Arabidopsis thaliana Gamma-tubulin complex component 2 (GCP2)

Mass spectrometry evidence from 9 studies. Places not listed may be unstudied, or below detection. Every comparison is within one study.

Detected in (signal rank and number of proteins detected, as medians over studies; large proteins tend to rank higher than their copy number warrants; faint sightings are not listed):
shoot; #2800 of 6100 (2 studies)
seed; #3500 of 7800 (1 study)
root; #3700 of 7600 (3 studies, 2300 to 5200)
seedling; #3100 of 4900 (3 studies, 2700 to 4700)

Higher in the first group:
imbibed (48 h) vs after-ripened seeds, monosomal fraction, in seeds of Arabidopsis thaliana accession Cvi-0: 5.3× (n=3)
carbon starvation vs control with carbon, in Arabidopsis thaliana Col-0 plants: 1.8× (n=4)
carbon starvation vs control with carbon, in atg5 knockout, in Arabidopsis thaliana plants: 3.3× (n=4)
nitrogen starvation vs control with nitrogen, in atg5 knockout, in Arabidopsis thaliana plants: 3.4× (n=4)
carbon starvation vs control with carbon, in atg7 knockout, in Arabidopsis thaliana plants: 2.3× (n=4); this study has 3 more such comparisons

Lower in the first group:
Cvi-0 vs Col-0, imbibed seeds, polysomal fraction, in seeds of Arabidopsis thaliana accession Cvi-0 vs seeds of Arabidopsis thaliana accession Col-0: 4.5× (n=3)